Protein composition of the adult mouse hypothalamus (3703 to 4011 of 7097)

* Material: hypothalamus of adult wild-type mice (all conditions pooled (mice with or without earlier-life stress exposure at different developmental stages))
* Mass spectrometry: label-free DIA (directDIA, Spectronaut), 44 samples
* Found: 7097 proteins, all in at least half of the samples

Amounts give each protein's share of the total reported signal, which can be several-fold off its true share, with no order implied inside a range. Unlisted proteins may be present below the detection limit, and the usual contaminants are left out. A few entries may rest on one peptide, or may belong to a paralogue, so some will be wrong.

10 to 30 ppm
symbol	protein
Aamp	Angio-associated migratory cell protein
Aasdhppt	L-aminoadipate-semialdehyde dehydrogenase-phosphopantetheinyl transferase
Abl2	Tyrosine-protein kinase ABL2
Acap2	Arf-GAP with coiled-coil, ANK repeat and PH domain-containing protein
Acbd5	Acyl-CoA-binding domain-containing protein 5
Ache	Acetylcholinesterase
Acy1	Aminoacylase-1
Adar	Double-stranded RNA-specific adenosine deaminase
Adcy1	Adenylate cyclase type 1
Adcy9	Adenylate cyclase type 9
Ahnak2	AHNAK nucleoprotein 2
Amdhd2	N-acetylglucosamine-6-phosphate deacetylase
Apba2	Amyloid-beta A4 precursor protein-binding family A member 2
Aplp2	Amyloid beta precursor like protein 2
Arfgap3	ADP-ribosylation factor GTPase-activating protein 3
Arhgef10	Rho guanine nucleotide exchange factor 10
Arl2bp	ADP-ribosylation factor-like protein 2-binding protein
Armh3	Armadillo-like helical domain-containing protein 3
Asap2	Arf-GAP with SH3 domain, ANK repeat and PH domain-containing protein 2
Atg4b	Cysteine protease
Atg5	Autophagy protein 5
Atp2c1	Calcium-transporting ATPase type 2C member 1
Atpaf2	ATP synthase mitochondrial F1 complex assembly factor 2
Atxn7l3b	Ataxin-7-like protein 3B
B3gat3	Galactosylgalactosylxylosylprotein 3-beta-glucuronosyltransferase 3
Baalc	Brain and acute leukemia cytoplasmic protein
Bag2	BAG family molecular chaperone regulator 2
Bbs2	BBSome complex member BBS2
Bbs4	BBSome complex member BBS4
Becn1	Beclin-1
Birc6	Dual E2 ubiquitin-conjugating enzyme/E3 ubiquitin-protein ligase BIRC6
Bltp3b	Bridge-like lipid transfer protein family member 3B
Bmerb1	bMERB domain-containing protein 1
Bmpr2	Bone morphogenetic protein receptor type-2
Bnip3l	BCL2/adenovirus E1B 19 kDa protein-interacting protein 3-like
Ca14	Carbonic anhydrase 14
Camkk2	Calcium/calmodulin-dependent protein kinase kinase 2
Cbln4	Cerebellin-4
Ccdc90b	Coiled-coil domain-containing protein 90B, mitochondrial
Cd2bp2	CD2 antigen cytoplasmic tail-binding protein 2
Cdkn1b	Cyclin-dependent kinase inhibitor 1B
Cebpzos	Protein CEBPZOS
Chchd10	Coiled-coil-helix-coiled-coil-helix domain containing 10
Cldn10	Claudin-10
Clpb	Mitochondrial disaggregase
Clpx	ATP-dependent clpX-like chaperone, mitochondrial
Cnksr2	Connector enhancer of kinase suppressor of ras 2
Commd6	COMM domain-containing protein 6
Commd7	COMM domain-containing protein 7
Cops7b	COP9 signalosome complex subunit 7b
Coq5	2-methoxy-6-polyprenyl-1,4-benzoquinol methylase, mitochondrial
Cox7a2l	Cytochrome c oxidase subunit 7A2-like, mitochondrial
Cpne9	Copine-9
Creld1	Protein disulfide isomerase Creld1
Creld2	Protein disulfide isomerase Creld2
Crh	Corticoliberin
Crot	Peroxisomal carnitine O-octanoyltransferase
Cuedc2	CUE domain-containing protein 2
Cul9	Cullin-9
Cyp2j9	unspecific monooxygenase
Dcaf8	DDB1- and CUL4-associated factor 8
Ddx59	Probable ATP-dependent RNA helicase DDX59
Dhx30	ATP-dependent RNA helicase DHX30
Diaph1	Protein diaphanous homolog 1
Dlgap1	Disks large-associated protein 1
Dlgap3	Disks large-associated protein 3
Dnajc13	DnaJ heat shock protein family (Hsp40) member C13
Dnajc2	DnaJ homolog subfamily C member 2
Dnajc9	DnaJ homolog subfamily C member 9
Dock1	Dedicator of cytokinesis protein 1
Dpm3	Dolichol-phosphate mannosyltransferase subunit 3
Dpp9	Dipeptidyl peptidase 9
Dtx3	Probable E3 ubiquitin-protein ligase DTX3
Dync2h1	Cytoplasmic dynein 2 heavy chain 1
Dynll2	Dynein light chain 2, cytoplasmic
Dzip3	E3 ubiquitin-protein ligase DZIP3
Echdc2	Enoyl-CoA hydratase domain-containing protein 2, mitochondrial
Egfbp2/Klk1b26	Epidermal growth factor-binding protein type B
Egfr	Epidermal growth factor receptor
Eif2b5	Translation initiation factor eIF2B subunit epsilon
Eif5b	Eukaryotic translation initiation factor 5B
Elob	Elongin-B
Epb41	Protein 4.1
Erlec1	Endoplasmic reticulum lectin 1
Fam171a1	Family with sequence similarity 171, member A1
Fbxo10	F-box only protein 10
Fbxo42	F-box only protein 42
Ferry3	FERRY endosomal RAB5 effector complex subunit 3
Fkbp11	Peptidyl-prolyl cis-trans isomerase FKBP11
Flnb	Filamin-B
Fmc1	Protein FMC1 homolog
Fmnl2	Formin-like protein 2
Fmo1	Flavin-containing monooxygenase 1
Fnbp1l	Formin-binding protein 1-like
Fntb	Protein farnesyltransferase subunit beta
Fuca1	Tissue alpha-L-fucosidase
Gadd45gip1	Large ribosomal subunit protein mL64
Gale	UDP-glucose 4-epimerase
Galm	Galactose mutarotase
Gbp2	Guanylate-binding protein 2
Ggps1	Geranylgeranyl pyrophosphate synthase
Gpc1	Glypican-1
Gprin3	G protein-regulated inducer of neurite outgrowth 3
Grk6	G protein-coupled receptor kinase 6
Gsr	Glutathione reductase, mitochondrial
Hacd2	Very-long-chain (3R)-3-hydroxyacyl-CoA dehydratase 2
Hcn3	Potassium/sodium hyperpolarization-activated cyclic nucleotide-gated channel 3
Higd1a	HIG1 domain family, member 1A
Hikeshi	Protein Hikeshi
Hlcs	Biotin--protein ligase
Hmgcl	Hydroxymethylglutaryl-CoA lyase, mitochondrial
Hs1bp3	HCLS1-binding protein 3
Hspbp1	Hsp70-binding protein 1
Htatsf1	17S U2 SnRNP complex component HTATSF1
Idh3g	Isocitrate dehydrogenase [NAD] subunit gamma 1, mitochondrial
Igsf9b	Protein turtle homolog B
Il1rap	Interleukin-1 receptor accessory protein
Inf2	Inverted formin-2
Itga1	Integrin alpha-1
Jakmip2	Janus kinase and microtubule interacting protein 2
Jpt2	Jupiter microtubule associated homolog 2
Kctd4	BTB/POZ domain-containing protein KCTD4
Kyat3	Kynurenine--oxoglutarate transaminase 3
Lamb2	Laminin subunit beta-2
Larp6	La-related protein 6
Lgals1	Galectin-1
Lpcat1	Lysophosphatidylcholine acyltransferase 1
Lpp	Lipoma-preferred partner homolog
Lrfn1	Leucine-rich repeat and fibronectin type III domain-containing protein 1
Lrrc8d	Volume-regulated anion channel subunit LRRC8D
Lrrfip2	Leucine-rich repeat flightless-interacting protein 2
Lsm14a	Protein LSM14 homolog A
Man2c1	Alpha-mannosidase 2C1
Marchf5	E3 ubiquitin-protein ligase MARCHF5
Mbnl2	Muscleblind-like protein 2
Meaf6	Chromatin modification-related protein MEAF6
Med24	Mediator of RNA polymerase II transcription subunit 24
Mfn1	Mitofusin-1
Mgat4c	Alpha-1,3-mannosyl-glycoprotein 4-beta-N-acetylglucosaminyltransferase C
Mia3	Transport and Golgi organization protein 1 homolog
Mindy2	Ubiquitin carboxyl-terminal hydrolase MINDY-2
Mipep	Mitochondrial intermediate peptidase
Mkrn2	E3 ubiquitin-protein ligase makorin-2
Mmaa	Methylmalonic aciduria type A homolog, mitochondrial
Mpv17	Mitochondrial inner membrane protein Mpv17
Mrpl11	Large ribosomal subunit protein uL11m
Mrpl15	Large ribosomal subunit protein uL15m
Mrpl19	Large ribosomal subunit protein bL19m
Mrpl20	Large ribosomal subunit protein bL20m
Mrpl22	Large ribosomal subunit protein uL22m
Mrpl23	Large ribosomal subunit protein uL23m
Mrpl28	Large ribosomal subunit protein bL28m
Mrpl40	Large ribosomal subunit protein mL40
Mrpl44	Large ribosomal subunit protein mL44
Mrpl46	Large ribosomal subunit protein mL46
Mrps10	Small ribosomal subunit protein uS10m
Mrps2	Small ribosomal subunit protein uS2m
Mrps22	Small ribosomal subunit protein mS22
Mrps30	Large ribosomal subunit protein mL65
Mrps9	Small ribosomal subunit protein uS9m
Mterf2	Transcription termination factor 2, mitochondrial
Mthfd2l	Bifunctional methylenetetrahydrofolate dehydrogenase/cyclohydrolase 2, mitochondrial
Mtrex	Exosome RNA helicase MTR4
Mvd	Diphosphomevalonate decarboxylase
Myl9	Myosin regulatory light polypeptide 9
Mzt2	Mitotic-spindle organizing protein 2
Naprt	Nicotinate phosphoribosyltransferase
Nav1	Neuron navigator 1
Necab1	N-terminal EF-hand calcium-binding protein 1
Necap2	Adaptin ear-binding coat-associated protein 2
Nek9	Serine/threonine-protein kinase Nek9
Nell2	Protein kinase C-binding protein NELL2
Nemf	Ribosome quality control complex subunit NEMF
Niban2	Protein Niban 2
Nptx1	Neuronal pentraxin-1
Nubp2	Cytosolic Fe-S cluster assembly factor NUBP2
Nucb2	Nucleobindin-2
Nup205	Nucleoporin 205
Nup214	Nuclear pore complex protein Nup214
Nyap2	Neuronal tyrosine-phosphorylated phosphoinositide-3-kinase adapter 2
Ormdl3	ORM1-like protein 3
Ostf1	Osteoclast-stimulating factor 1
Otog	Otogelin
Papss1	Bifunctional 3'-phosphoadenosine 5'-phosphosulfate synthase 1
Parva	Alpha-parvin
Pcif1	mRNA (2'-O-methyladenosine-N(6)-)-methyltransferase
Pde12	2',5'-phosphodiesterase 12
Pds5b	Sister chromatid cohesion protein PDS5 homolog B
Pex19	Peroxisomal biogenesis factor 19
Pgm3	Phosphoacetylglucosamine mutase
Pi4kb	Phosphatidylinositol 4-kinase beta
Pih1d1	PIH1 domain-containing protein 1
Pik3r1	Phosphatidylinositol 3-kinase regulatory subunit alpha
Pip4p2	Type 2 phosphatidylinositol 4,5-bisphosphate 4-phosphatase
Pla2g6	85/88 kDa calcium-independent phospholipase A2
Plbd2	Putative phospholipase B-like 2
Pld2	Phospholipase D2
Plg	Plasminogen
Pllp	Plasmolipin
Pls1	Plastin-1
Pnpla6	Patatin-like phospholipase domain-containing protein 6
Ppbp	Chemokine subfamily B Cys-X-Cys
Prrc2a	Protein PRRC2A
Ptma	Prothymosin alpha
Ptpn1	Tyrosine-protein phosphatase non-receptor type 1
Ptprt	Receptor-type tyrosine-protein phosphatase T
Q8K207	Uncharacterized protein C1orf21 homolog
Rab30	Ras-related protein Rab-30
Ralyl	RNA-binding Raly-like protein
Ranbp2	E3 SUMO-protein ligase RanBP2
Rap1gap2	RAP1 GTPase activating protein 2
Rap2c	Ras-related protein Rap-2c
Rapgef1	CRK SH3-binding GNRP
Rasgrp2	RAS guanyl-releasing protein 2
Rbck1	RanBP-type and C3HC4-type zinc finger-containing protein 1
Renbp	N-acylglucosamine 2-epimerase
Rgs14	Regulator of G-protein signaling 14
Rit2	GTP-binding protein Rit2
Rnps1	RNA-binding protein with serine-rich domain 1
Rpa3	Replication protein A 14 kDa subunit
Rps5	Small ribosomal subunit protein uS7
Rragd	Ras-related GTP-binding protein D
Rrp1	Ribosomal RNA processing protein 1 homolog A
Rsl1d1	Ribosomal L1 domain-containing protein 1
Rufy1	RUN and FYVE domain-containing protein 1
Rundc3b	RUN domain-containing protein 3B
Sall2	Sal-like protein 2
Sash1	SAM and SH3 domain-containing protein 1
Scfd2	Sec1 family domain-containing protein 2
Scn3a	Sodium channel protein type 3 subunit alpha
Sec14l1	SEC14-like protein 1
Sel1l	Protein sel-1 homolog 1
Selenoi	Ethanolaminephosphotransferase 1
Selenoo	Protein adenylyltransferase SelO, mitochondrial
Serpini1	Neuroserpin
Sf3b6	Splicing factor 3B subunit 6
Sfr1	Swi5-dependent recombination DNA repair protein 1 homolog
Sgsm2	Small G protein signaling modulator 2
Sh2b1	SH2B adapter protein 1
Skic2	Superkiller complex protein 2
Skic3	Superkiller complex protein 3
Slc35f1	Solute carrier family 35 member F1
Slc4a8	Electroneutral sodium bicarbonate exchanger 1
Slc6a2	Sodium-dependent noradrenaline transporter
Smarcb1	SWI/SNF-related matrix-associated actin-dependent regulator of chromatin subfamily B member 1
Smim1	Small integral membrane protein 1
Snph	Syntaphilin
Spg21	Maspardin
Spock1	Testican-1
Spryd4	SPRY domain-containing protein 4
Ssbp4	Single stranded DNA binding protein 4
Stam2	Signal transducing adapter molecule 2
Syt12	Synaptotagmin-12
Tatdn1	Deoxyribonuclease TATDN1
Tbc1d13	TBC1 domain family member 13
Tbc1d22b	TBC1 domain family, member 22B
Tbcc	Tubulin-specific chaperone C
Tbl2	Transducin beta-like protein 2
Tbrg4	FAST kinase domain-containing protein 4
Tcerg1	Transcription elongation regulator 1
Tgfbrap1	Transforming growth factor-beta receptor-associated protein 1
Th	Tyrosine 3-monooxygenase
Tha1	L-threonine aldolase
Them6	Protein THEM6
Timm21	Mitochondrial import inner membrane translocase subunit Tim21
Tmeff1	Tomoregulin-1
Tmem106b	Transmembrane protein 106B
Tmem119	Transmembrane protein 119
Tmem132a	Transmembrane protein 132A
Tmem192	Transmembrane protein 192
Tmem222	Transmembrane protein 222
Tmem245	Transmembrane protein 245
Tnfaip8	Tumor necrosis factor alpha-induced protein 8
Tom1l1	TOM1-like protein 1
Trappc14	Trafficking protein particle complex subunit 14
Trim32	E3 ubiquitin-protein ligase TRIM32
Trim46	Tripartite motif-containing protein 46
Trmt112	Multifunctional methyltransferase subunit TRM112-like protein
Trmu	Mitochondrial tRNA-specific 2-thiouridylase 1
Tspyl4	Testis-specific Y-encoded-like protein 4
Tstd3	Thiosulfate sulfurtransferase/rhodanese-like domain-containing protein 3
Ttc19	Tetratricopeptide repeat protein 19, mitochondrial
Ttc38	Tetratricopeptide repeat protein 38
Ttc39b	Tetratricopeptide repeat protein 39B
Tuba8	Tubulin alpha-8 chain
Txndc15	Thioredoxin domain-containing protein 15
Ube2e3	Ubiquitin-conjugating enzyme E2 E3
Ubl7	Ubiquitin-like protein 7
Uevld	Ubiquitin-conjugating enzyme E2 variant 3
Umps	Uridine 5'-monophosphate synthase
Vma22	Vacuolar ATPase assembly protein VMA22
Vps25	Vacuolar protein-sorting-associated protein 25
Vps28	Vacuolar protein sorting-associated protein 28 homolog
Vps36	Vacuolar protein-sorting-associated protein 36
Vps37a	Vacuolar protein sorting-associated protein 37A
Vps9d1	VPS9 domain-containing protein 1
Wdr33	pre-mRNA 3' end processing protein WDR33
Wdr91	WD repeat-containing protein 91
Wrnip1	ATPase WRNIP1
Xrn2	5'-3' exoribonuclease 2
Yars2	Tyrosine--tRNA ligase, mitochondrial
Yif1b	Protein YIF1B
Ylpm1	YLP motif-containing protein 1
Ythdf1	YTH domain-containing family protein 1
Zc3h15	Zinc finger CCCH domain-containing protein 15
Zc3h7b	Zinc finger CCCH type containing 7B
Zfr2	Zinc finger RNA binding protein 2
Zw10	Centromere/kinetochore protein zw10 homolog
Zzef1	Zinc finger, ZZ-type with EF hand domain 1